== Caenorhabditis elegans apy-1, Apyrase apy-1 ==

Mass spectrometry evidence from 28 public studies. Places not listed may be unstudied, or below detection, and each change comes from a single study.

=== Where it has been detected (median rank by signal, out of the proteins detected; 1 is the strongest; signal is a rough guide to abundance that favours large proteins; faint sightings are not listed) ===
• young adult [#510 of 4900 (3 studies, 390 to 1700)]
• intestine [#340 of 2100 (1 study)]
• larva [#530 of 3300 (1 study)]
• L4 larva [#690 of 3800 (2 studies, 620 to 770)]
• whole animal [#840 of 4700 (4 studies, 450 to 1100)]
• gravid adult [#730 of 3400 (1 study)]
• whole body [#1100 of 5100 (7 studies, 550 to 1500)]
• adult worm [#780 of 2100 (1 study)]
• whole organism [#1200 of 4100 (6 studies, 720 to 1900)]
• dauer larva [#1000 of 3100 (1 study)]

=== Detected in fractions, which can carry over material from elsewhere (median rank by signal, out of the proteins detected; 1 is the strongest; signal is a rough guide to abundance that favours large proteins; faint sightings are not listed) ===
• L4 larva, mitochondria [#160 of 5900 (1 study)]
• whole animal, polysomes [#530 of 2900 (1 study)]
• whole animal, insoluble fraction [#630 of 3900 (1 study)]

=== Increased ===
• L3 larvae (exiting dauer) vs dauer larvae [whole daf-2(e1370) mutant Caenorhabditis elegans larvae]: 3.6× (n=3)
• added Sip1 vs no added chaperone [insoluble fraction of lysate from non-synchronized hsp-17 deletion Caenorhabditis elegans heated at 37 °C]: 2.5× (n=4)

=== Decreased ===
• adult day 10 vs adult day 5 [single whole adult Caenorhabditis elegans worms]: 2.1× (n=10)
• day 6 vs day 0, wild type [insoluble protein aggregates from Caenorhabditis elegans]: 1.6× (n=3)
• day 5 vs day 1 of adulthood, wild type [whole adult C. elegans worms]: 2.2× (n=4)
• day 15 vs day 1 of adulthood, wild type [whole adult C. elegans worms]: 3.3× (n=4)
• 200 µg/mL silica nanoparticles vs water mock control [whole 4-day-old adult Caenorhabditis elegans EG1285 unc-47p::GFP GABAergic reporter worms]: 2.5× (n=6)

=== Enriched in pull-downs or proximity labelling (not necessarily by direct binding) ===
• Sip1 pull-down vs pre-immune serum control, at 20 °C [antiserum co-immunoprecipitations from lysate of mixed-stage Caenorhabditis elegans worms]: quantified only in Sip1 20 °C (n=3)
• TurboID::PRG-1 pull-down vs TurboID::PIE-1 3'UTR control [TurboID proximity-labelling pull-downs from adult Caenorhabditis elegans]: 3.5× (n=3)

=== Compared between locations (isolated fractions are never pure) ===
• gonad vs intestine, single-worm tissue [Caenorhabditis elegans]: 43× lower (n=6)
• gonad vs intestine, tissue pooled from five worms [Caenorhabditis elegans]: 140× lower (n=4)
• gonad vs intestine [Caenorhabditis elegans]: 470× lower (n=3)